IPK1 – Inositol-pentakisphosphate 2-kinase in Arabidopsis thaliana [Q93YN9]

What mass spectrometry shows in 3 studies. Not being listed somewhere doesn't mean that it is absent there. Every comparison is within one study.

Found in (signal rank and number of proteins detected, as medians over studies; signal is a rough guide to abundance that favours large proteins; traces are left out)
  seedling — no. 4000 of 5800 (1 study)

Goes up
  Cvi-0 vs Col-0, imbibed seeds, monosomal fraction [seeds of Arabidopsis thaliana accession Cvi-0 vs seeds of Arabidopsis thaliana accession Col-0]: 3.3× (n=3)
  Cvi-0 vs Col-0, imbibed seeds, polysomal fraction [seeds of Arabidopsis thaliana accession Cvi-0 vs seeds of Arabidopsis thaliana accession Col-0]: 3.7× (n=3)
  nitrogen starvation vs control with nitrogen, in atg8 nine-gene mutant [Arabidopsis thaliana plants]: 2.1× (n=4)